# Small molecules identified in an uncooked beef and pork jalapeño-cheddar bratwurst

An uncured, uncooked bratwurst made from beef and pork with jalapeño and cheddar was extracted with ethanol. The extract was analysed by reversed-phase liquid chromatography with tandem mass spectrometry in positive ion mode. Compounds were named by matching fragment spectra to libraries. Sausages contain spices and other plant ingredients, so many of the identifications come from the seasoning rather than from the meat.

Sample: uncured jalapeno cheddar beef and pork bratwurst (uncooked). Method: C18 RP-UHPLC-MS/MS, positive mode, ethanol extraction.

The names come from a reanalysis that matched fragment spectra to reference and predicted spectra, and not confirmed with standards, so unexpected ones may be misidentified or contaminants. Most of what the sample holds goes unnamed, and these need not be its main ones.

  Feruloyltyramine
  Glutamyl-S-allylcysteine
  Histidine
  N-Feruloyl-3-methoxytyramine
  Piperanine
  Piperlonguminine
  Pipernonaline
  Piperolein B
  Piperylin
  Riboflavin
  Sinapine
  Tryptophan
  Tyrosine
  Tyrosyl-proline

Many of the identifications are plant compounds that fit sausage spices. These include black pepper piperamides (piperanine, piperlonguminine, pipernonaline, piperolein B, piperylin), sinapine, which is characteristic of mustard seed, and glutamyl-S-allylcysteine, a sulfur compound from garlic. Feruloyltyramine and N-feruloyl-3-methoxytyramine are plant hydroxycinnamic acid amides, while tryptophan, tyrosine, histidine and riboflavin are ordinary nutrients of meat and dairy.